# Proteome of primary human retinal endothelial cells transfected with a scrambled control miRNA (1 to 468 of 4689)

Primary human retinal endothelial cells, which line the small blood vessels of the retina, were transfected with a non-targeting scrambled miRNA. They then served as the baseline for testing a miR-143 mimic. Whole cells were lysed in RIPA buffer and their proteins measured by label-free data-independent acquisition mass spectrometry.

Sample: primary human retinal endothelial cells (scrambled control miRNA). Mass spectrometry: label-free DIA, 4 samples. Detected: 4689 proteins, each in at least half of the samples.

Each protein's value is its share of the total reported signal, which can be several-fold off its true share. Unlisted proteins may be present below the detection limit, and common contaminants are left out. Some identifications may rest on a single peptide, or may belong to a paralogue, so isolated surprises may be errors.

| gene | accession | share (ppm) |
| --- | --- | --- |
| H4C1 | P62805 | 25000 |
| H2BC12/H2BC5/H2BC4/… | O60814 | 22000 |
| H2AC20/H2AC18 | Q16777 | 19000 |
| VIM | P08670 | 18000 |
| ACTB | P60709 | 17000 |
| GAPDH | P04406 | 17000 |
| EEF1A1 | P68104 | 17000 |
| TUBA1A | Q71U36 | 15000 |
| ANXA2 | P07355 | 14000 |
| HSPA8 | P11142 | 8500 |
| HSP90AB1 | P08238 | 8500 |
| CFL1 | P23528 | 7700 |
| H3C15 | Q71DI3 | 7400 |
| TUBB4B | P68371 | 7100 |
| ENO1 | P06733 | 6800 |
| RDX | P35241 | 6000 |
| RPS27A | P62979 | 5700 |
| HNRNPA2B1 | P22626 | 5600 |
| PKM | P14618 | 5300 |
| HSP90B1 | P14625 | 5100 |
| AHNAK | Q09666 | 4400 |
| HSPA5 | P11021 | 3800 |
| EIF4A1 | P60842 | 3800 |
| TUBB | P07437 | 3700 |
| ALDOA | P04075 | 3600 |
| PPIA | P62937 | 3600 |
| HSPA1L | P34931 | 3500 |
| ANXA5 | P08758 | 3500 |
| TUBA4A | P68366 | 3400 |
| RPS18 | P62269 | 3400 |
| PFN1 | P07737 | 3400 |
| ACTN1 | P12814 | 3300 |
| ANXA1 | P04083 | 3200 |
| EEF2 | P13639 | 3100 |
| RPS16 | P62249 | 3000 |
| HNRNPC | P07910 | 2900 |
| LDHA | P00338 | 2900 |
| MYH9 | P35579 | 2800 |
| RACK1 | P63244 | 2800 |
| RPS25 | P62851 | 2800 |
| TXNDC5 | Q8NBS9 | 2700 |
| PDIA3 | P30101 | 2700 |
| PPIB | P23284 | 2600 |
| HNRNPK | P61978 | 2600 |
| HNRNPA1 | P09651 | 2500 |
| SERPINH1 | P50454 | 2500 |
| CAVIN1 | Q6NZI2 | 2500 |
| TGM2 | P21980 | 2500 |
| MYH10 | P35580 | 2400 |
| LMNA | P02545 | 2400 |
| RPS10 | P46783 | 2400 |
| YWHAB | P31946 | 2400 |
| TKT | P29401 | 2300 |
| H2BC11/H2BC17/H2BC3/… | P06899 | 2300 |
| FAU | P62861 | 2200 |
| EEF1G | P26641 | 2200 |
| RPS3 | P23396 | 2200 |
| CCN1 | O00622 | 2100 |
| RPL27A | P46776 | 2100 |
| SLC25A6 | P12236 | 2000 |
| TPI1 | P60174 | 2000 |
| SERPINE1 | P05121 | 2000 |
| RPL23 | P62829 | 1900 |
| PGK1 | P00558 | 1900 |
| ATP5F1A | P25705 | 1900 |
| GSTP1 | P09211 | 1900 |
| RAN | P62826 | 1900 |
| RPL6 | Q02878 | 1900 |
| HMGB1 | P09429 | 1900 |
| RPL13 | P26373 | 1900 |
| FLNA | P21333 | 1900 |
| RPL22 | P35268 | 1900 |
| RPL4 | P36578 | 1800 |
| TALDO1 | P37837 | 1800 |
| HSP90AA1 | P07900 | 1800 |
| NME2 | P22392 | 1800 |
| ATP5F1B | P06576 | 1700 |
| DDX39B | Q13838 | 1700 |
| PGD | P52209 | 1700 |
| PDIA6 | Q15084 | 1700 |
| RPL27 | P61353 | 1700 |
| WDR1 | O75083 | 1700 |
| HSPA13 | P48723 | 1600 |
| CALR | P27797 | 1600 |
| PRDX1 | Q06830 | 1600 |
| RPS8 | P62241 | 1600 |
| RPS7 | P62081 | 1600 |
| RPS15A | P62244 | 1600 |
| CCT3 | P49368 | 1600 |
| RAB11A | P62491 | 1600 |
| RPL11 | P62913 | 1500 |
| RPL30 | P62888 | 1500 |
| PGAM1 | P18669 | 1500 |
| RPS6 | P62753 | 1500 |
| RPS3A | P61247 | 1500 |
| RPL13A | P40429 | 1500 |
| FLNB | O75369 | 1500 |
| RPL23A | P62750 | 1500 |
| TUBB2A | Q13885 | 1500 |
| PABPC1 | P11940 | 1500 |
| HNRNPU | Q00839 | 1500 |
| NCL | P19338 | 1500 |
| ARF4 | P18085 | 1500 |
| MSN | P26038 | 1500 |
| ANXA6 | P08133 | 1500 |
| LDHB | P07195 | 1500 |
| PLS3 | P13797 | 1400 |
| RPS14 | P62263 | 1400 |
| PNP | P00491 | 1400 |
| CLTC | Q00610 | 1400 |
| PCBP1 | Q15365 | 1400 |
| HNRNPA3 | P51991 | 1400 |
| VCP | P55072 | 1400 |
| RPL12 | P30050 | 1400 |
| HNRNPH1 | P31943 | 1400 |
| RPL36 | Q9Y3U8 | 1400 |
| RPL7 | P18124 | 1400 |
| RPL26 | P61254 | 1400 |
| RPL5 | P46777 | 1300 |
| DDOST | P39656 | 1300 |
| CAPZA1 | P52907 | 1300 |
| FSCN1 | Q16658 | 1300 |
| ACTR3 | P61158 | 1300 |
| ACTG1 | P63261 | 1300 |
| H1-2 | P16403 | 1300 |
| RPLP0 | P05388 | 1300 |
| ACTC1 | P68032 | 1300 |
| SRSF3 | P84103 | 1300 |
| CCT8 | P50990 | 1200 |
| HSPD1 | P10809 | 1200 |
| LRRC59 | Q96AG4 | 1200 |
| VDAC1 | P21796 | 1200 |
| ARF1 | P84077 | 1200 |
| RPS13 | P62277 | 1200 |
| RPS9 | P46781 | 1200 |
| RPL18A | Q02543 | 1200 |
| RPL21 | P46778 | 1200 |
| STIP1 | P31948 | 1200 |
| HNRNPM | P52272 | 1200 |
| PCBP2 | Q15366 | 1200 |
| POLA1 | P09884 | 1200 |
| YWHAZ | P63104 | 1200 |
| RPL31 | P62899 | 1200 |
| RPS11 | P62280 | 1200 |
| RHOC | P08134 | 1200 |
| PDIA4 | P13667 | 1200 |
| ILF3 | Q12906 | 1200 |
| CAVIN2 | O95810 | 1100 |
| ACLY | P53396 | 1100 |
| CKAP4 | Q07065 | 1100 |
| RPS4X | P62701 | 1100 |
| HSPA9 | P38646 | 1100 |
| CAPZB | P47756 | 1100 |
| RTN4 | Q9NQC3 | 1100 |
| RPN1 | P04843 | 1100 |
| RPS24 | P62847 | 1100 |
| SYNCRIP | O60506 | 1100 |
| RPL32 | P62910 | 1100 |
| NPM1 | P06748 | 1100 |
| SRSF1 | Q07955 | 1100 |
| HSPB1 | P04792 | 1100 |
| MCAM | P43121 | 1100 |
| HYOU1 | Q9Y4L1 | 1000 |
| RPS2 | P15880 | 1000 |
| DDX3X | O00571 | 1000 |
| CAV1 | Q03135 | 1000 |
| RPL7A | P62424 | 1000 |
| DDX17 | Q92841 | 1000 |
| THBS1 | P07996 | 1000 |
| RBMX | P38159 | 1000 |
| CLIC1 | O00299 | 1000 |
| GDI2 | P50395 | 1000 |
| RPS5 | P46782 | 1000 |
| RPL24 | P83731 | 1000 |
| CCT4 | P50991 | 1000 |
| GNAI2 | P04899 | 980 |
| TCP1 | P17987 | 970 |
| RPS19 | P39019 | 960 |
| TUBB6 | Q9BUF5 | 960 |
| CD9 | P21926 | 960 |
| XRCC5 | P13010 | 960 |
| RPL14 | P50914 | 950 |
| GANAB | Q14697 | 950 |
| SNRPD3 | P62318 | 950 |
| HNRNPD | Q14103 | 940 |
| TLN1 | Q9Y490 | 940 |
| NAMPT | P43490 | 940 |
| RAB5A | P20339 | 940 |
| MDH2 | P40926 | 930 |
| ITGB1 | P05556 | 930 |
| NONO | Q15233 | 930 |
| RPL10 | P27635 | 930 |
| SRSF2 | Q01130 | 930 |
| CCT5 | P48643 | 920 |
| RPL18 | Q07020 | 920 |
| RPL3 | P39023 | 900 |
| CAP1 | Q01518 | 900 |
| RPL9 | P32969 | 900 |
| ILF2 | Q12905 | 890 |
| ARPC1B | O15143 | 890 |
| FABP5 | Q01469 | 880 |
| HNRNPDL | O14979 | 870 |
| SERBP1 | Q8NC51 | 860 |
| PEBP1 | P30086 | 860 |
| ARPC4 | P59998 | 860 |
| RPS23 | P62266 | 850 |
| MYL12B | O14950 | 850 |
| CCN2 | P29279 | 850 |
| EHD2 | Q9NZN4 | 840 |
| EIF5A | P63241 | 840 |
| PRMT5 | O14744 | 830 |
| RPL28 | P46779 | 830 |
| FASN | P49327 | 820 |
| ARPC2 | O15144 | 820 |
| UBA1 | P22314 | 820 |
| ACTR2 | P61160 | 820 |
| SERPINB6 | P35237 | 810 |
| CS | O75390 | 810 |
| ENG | P17813 | 810 |
| RPS17 | P08708 | 810 |
| RPL38 | P63173 | 810 |
| SLC25A24 | Q6NUK1 | 800 |
| ARL6IP5 | O75915 | 800 |
| TUFM | P49411 | 800 |
| NNMT | P40261 | 800 |
| HHIP | Q96QV1 | 800 |
| GOT2 | P00505 | 790 |
| DHX9 | Q08211 | 790 |
| MMP14 | P50281 | 780 |
| FUS | P35637 | 780 |
| MAT2A | P31153 | 780 |
| GSTO1 | P78417 | 780 |
| VAT1 | Q99536 | 770 |
| ACOT7 | O00154 | 770 |
| PTGES3 | Q15185 | 760 |
| ITGA5 | P08648 | 760 |
| RPL15 | P61313 | 760 |
| EIF2S1 | P05198 | 750 |
| PFKP | Q01813 | 750 |
| INTS8 | Q75QN2 | 750 |
| IPO5 | O00410 | 750 |
| TRIM28 | Q13263 | 750 |
| RAC1 | P63000 | 750 |
| CORO1C | Q9ULV4 | 750 |
| PSMA6 | P60900 | 740 |
| CTTN | Q14247 | 730 |
| MAP4 | P27816 | 720 |
| MACROH2A1 | O75367 | 720 |
| CCT2 | P78371 | 720 |
| IQGAP1 | P46940 | 720 |
| XRCC6 | P12956 | 720 |
| LGALS1 | P09382 | 710 |
| ST13 | P50502 | 710 |
| H1-5 | P16401 | 700 |
| CCT6A | P40227 | 700 |
| LASP1 | Q14847 | 690 |
| ARCN1 | P48444 | 690 |
| ACTN4 | O43707 | 690 |
| DDX5 | P17844 | 680 |
| PA2G4 | Q9UQ80 | 680 |
| RPL35 | P42766 | 670 |
| GNB2 | P62879 | 670 |
| PECAM1 | P16284 | 670 |
| HMGA1 | P17096 | 670 |
| NME1 | P15531 | 660 |
| CCT7 | Q99832 | 660 |
| CTNNA1 | P35221 | 660 |
| HADHB | P55084 | 660 |
| ATP5F1C | P36542 | 660 |
| ARHGDIB | P52566 | 650 |
| PSMA7 | O14818 | 650 |
| VDAC2 | P45880 | 650 |
| SRM | P19623 | 650 |
| NACA | E9PAV3 | 640 |
| PAICS | P22234 | 640 |
| EEF1D | P29692 | 640 |
| PFKL | P17858 | 640 |
| RAB1B | Q9H0U4 | 640 |
| HSPA1A/HSPA1B | P0DMV8 | 640 |
| PLOD2 | O00469 | 640 |
| ATP1A1 | P05023 | 640 |
| COPA | P53621 | 630 |
| PTBP1 | P26599 | 630 |
| TAGLN2 | P37802 | 630 |
| HSPA4 | P34932 | 620 |
| SRP14 | P37108 | 620 |
| DSTN | P60981 | 610 |
| PLEC | Q15149 | 610 |
| AHCY | P23526 | 610 |
| CDC37 | Q16543 | 610 |
| KRT18 | P05783 | 610 |
| HNRNPUL2 | Q1KMD3 | 610 |
| SND1 | Q7KZF4 | 600 |
| MDH1 | P40925 | 600 |
| PHB2 | Q99623 | 600 |
| VDAC3 | Q9Y277 | 600 |
| FEN1 | P39748 | 600 |
| EHD4 | Q9H223 | 600 |
| YWHAE | P62258 | 600 |
| RAB6A | P20340 | 590 |
| IMPDH2 | P12268 | 590 |
| RAB7A | P51149 | 590 |
| GPI | P06744 | 580 |
| RPS20 | P60866 | 580 |
| TMPO | P42166 | 580 |
| MACF1 | Q9UPN3 | 580 |
| MIF | P14174 | 580 |
| PDLIM5 | Q96HC4 | 580 |
| RSU1 | Q15404 | 580 |
| PLA2G4A | P47712 | 580 |
| RAP1B | P61224 | 570 |
| MYOF | Q9NZM1 | 570 |
| MVP | Q14764 | 570 |
| ZYX | Q15942 | 570 |
| IGF2BP3 | O00425 | 570 |
| U2AF2 | P26368 | 570 |
| HSPA4L | O95757 | 570 |
| SLC25A3 | Q00325 | 570 |
| EHD1 | Q9H4M9 | 570 |
| HDLBP | Q00341 | 570 |
| PRMT1 | Q99873 | 570 |
| SRSF4 | Q08170 | 570 |
| ANPEP | P15144 | 560 |
| SURF4 | O15260 | 560 |
| EIF4H | Q15056 | 560 |
| SERPINB9 | P50453 | 560 |
| HNRNPAB | Q99729 | 560 |
| VMA21 | Q3ZAQ7 | 560 |
| IDH1 | O75874 | 550 |
| DYNC1H1 | Q14204 | 550 |
| SLC25A5 | P05141 | 550 |
| LMAN2 | Q12907 | 550 |
| HSP90AB4P | Q58FF6 | 550 |
| CBR1 | P16152 | 550 |
| ARHGDIA | P52565 | 550 |
| CANX | P27824 | 540 |
| CYCS | P99999 | 540 |
| ATP5PO | P48047 | 540 |
| USP10 | Q14694 | 540 |
| VCL | P18206 | 540 |
| IPO7 | O95373 | 540 |
| DNAJB4 | Q9UDY4 | 540 |
| HADHA | P40939 | 530 |
| SFPQ | P23246 | 530 |
| AHNAK2 | Q8IVF2 | 530 |
| LRPPRC | P42704 | 530 |
| PSMC1 | P62191 | 530 |
| TXNRD1 | Q16881 | 530 |
| USP14 | P54578 | 520 |
| SRSF7 | Q16629 | 520 |
| G6PD | P11413 | 520 |
| SPTAN1 | Q13813 | 520 |
| CSE1L | P55060 | 520 |
| HSPH1 | Q92598 | 520 |
| PSMC2 | P35998 | 510 |
| CAPN2 | P17655 | 510 |
| PSMC5 | P62195 | 510 |
| RPL10A | P62906 | 510 |
| DDB1 | Q16531 | 510 |
| BZW1 | Q7L1Q6 | 510 |
| HTRA1 | Q92743 | 500 |
| HNRNPL | P14866 | 500 |
| PDAP1 | Q13442 | 500 |
| UBXN6 | Q9BZV1 | 500 |
| TMEM109 | Q9BVC6 | 500 |
| DPYSL2 | Q16555 | 500 |
| DDX1 | Q92499 | 500 |
| SPTBN1 | Q01082 | 500 |
| COX4I1 | P13073 | 500 |
| PSMB1 | P20618 | 500 |
| PRDX6 | P30041 | 500 |
| TARS1 | P26639 | 500 |
| FH | P07954 | 500 |
| RPL17 | P18621 | 500 |
| EIF3A | Q14152 | 500 |
| PRXL2A | Q9BRX8 | 500 |
| ACTR1A | P61163 | 490 |
| ADSS2 | P30520 | 490 |
| CACYBP | Q9HB71 | 490 |
| HNRNPR | O43390 | 490 |
| PSMA1 | P25786 | 490 |
| UBE2L3 | P68036 | 480 |
| IARS1 | P41252 | 480 |
| EIF3B | P55884 | 480 |
| PDLIM7 | Q9NR12 | 480 |
| QARS1 | P47897 | 480 |
| GLUD1 | P00367 | 480 |
| EHD3 | Q9NZN3 | 480 |
| APEX1 | P27695 | 480 |
| SNRPE | P62304 | 480 |
| VAPA | Q9P0L0 | 480 |
| HK1 | P19367 | 470 |
| HARS1 | P12081 | 470 |
| H2AC21 | Q8IUE6 | 470 |
| PSMA4 | P25789 | 470 |
| TUBA1C | Q9BQE3 | 470 |
| CD93 | Q9NPY3 | 470 |
| RAB2A | P61019 | 470 |
| SEC23A | Q15436 | 470 |
| KIF5B | P33176 | 460 |
| RPS15 | P62841 | 460 |
| U2AF1 | Q01081 | 460 |
| PRPF19 | Q9UMS4 | 460 |
| S100A10 | P60903 | 460 |
| KCTD12 | Q96CX2 | 450 |
| RRBP1 | Q9P2E9 | 450 |
| PSMB4 | P28070 | 450 |
| COPB2 | P35606 | 450 |
| SNRPB/SNRPN | P14678 | 440 |
| SNRNP70 | P08621 | 440 |
| HSD17B12 | Q53GQ0 | 440 |
| EIF2S3 | P41091 | 440 |
| MT-CO2 | P00403 | 440 |
| CTNND1 | O60716 | 440 |
| CORO1B | Q9BR76 | 440 |
| SEPTIN2 | Q15019 | 440 |
| RPN2 | P04844 | 440 |
| ILK | Q13418 | 440 |
| BAX | Q07812 | 440 |
| SEC31A | O94979 | 430 |
| CTSD | P07339 | 430 |
| MTHFD1 | P11586 | 430 |
| PPP1CC | P36873 | 430 |
| FDPS | P14324 | 430 |
| MATR3 | P43243 | 430 |
| UTP14A | Q9BVJ6 | 430 |
| ESYT1 | Q9BSJ8 | 430 |
| CSRP1 | P21291 | 430 |
| COPG1 | Q9Y678 | 430 |
| WARS1 | P23381 | 430 |
| CD63 | P08962 | 420 |
| CAPRIN1 | Q14444 | 420 |
| RPL8 | P62917 | 420 |
| G3BP1 | Q13283 | 420 |
| PRDX5 | P30044 | 420 |
| AP2M1 | Q96CW1 | 420 |
| KPNB1 | Q14974 | 420 |
| SSB | P05455 | 420 |
| PPP1CA | P62136 | 420 |
| SEC13 | P55735 | 420 |
| ATP5PB | P24539 | 420 |
| PPP6C | O00743 | 420 |
| ETF1 | P62495 | 420 |
| SHMT2 | P34897 | 420 |
| H2AZ1/H2AZ2 | P0C0S5 | 420 |
| APMAP | Q9HDC9 | 410 |
| PSMA3 | P25788 | 410 |
| EIF3CL/EIF3C | B5ME19 | 410 |
| MYDGF | Q969H8 | 410 |
| ATAD3A | Q9NVI7 | 410 |
| ITGA2 | P17301 | 410 |
| ATP5MF | P56134 | 410 |
| NANS | Q9NR45 | 410 |
| KHDRBS1 | Q07666 | 410 |
| HMGB2 | P26583 | 410 |
| DARS1 | P14868 | 410 |
| SF3B1 | O75533 | 410 |
| TOP1 | P11387 | 410 |
| NIBAN2 | Q96TA1 | 410 |
| SSBP1 | Q04837 | 410 |
| FERMT3 | Q86UX7 | 400 |
| RPS26 | P62854 | 400 |
| LMNB1 | P20700 | 400 |
| CYB5R3 | P00387 | 400 |
| RPL34 | P49207 | 400 |
| EIF4A3 | P38919 | 400 |
| PAFAH1B1 | P43034 | 400 |
| HNRNPF | P52597 | 400 |

Histones, cytoskeletal proteins such as vimentin, actin and tubulins, glycolytic enzymes and chaperones lead the list, as expected for a cultured-cell lysate. Caveolae-associated protein 1 (CAVIN1), a component of the caveolae that are plentiful in endothelium, ranks among the most abundant proteins.